Staphylococcus aureus Putative dipeptidase SAOUHSC_01868 (SAOUHSC_01868)

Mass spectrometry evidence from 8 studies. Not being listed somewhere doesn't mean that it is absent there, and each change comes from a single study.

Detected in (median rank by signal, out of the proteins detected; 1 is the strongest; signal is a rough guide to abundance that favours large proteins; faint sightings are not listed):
• cultured cells — no. 150 of 1500 (8 studies, middle half 120 to 280)

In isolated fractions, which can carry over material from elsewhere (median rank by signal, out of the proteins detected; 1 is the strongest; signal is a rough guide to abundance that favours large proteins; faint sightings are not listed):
• cultured cells, culture medium — no. 180 of 590 (1 study)

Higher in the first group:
• A549 cell infection environment vs TSB medium — ciprofloxacin-resistant Staphylococcus aureus (strain NCTC 8325 background) — 1.7-fold (n=3)
• A549 cell infection environment vs TSB medium — ciprofloxacin-sensitive Staphylococcus aureus (strain NCTC 8325 background) — 1.6-fold (n=3)